Annexin (LOC100782110) in Glycine max

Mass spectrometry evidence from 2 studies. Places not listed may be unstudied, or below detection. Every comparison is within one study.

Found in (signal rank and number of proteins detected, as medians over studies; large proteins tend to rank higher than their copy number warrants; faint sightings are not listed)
• radicle | rank 1600 of 3100 (1 study)
• root | rank 3000 of 5500 (1 study)

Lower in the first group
• radicles of germinating soybean seeds | 50 mM CaCl2 vs water | 3.4x (n=3)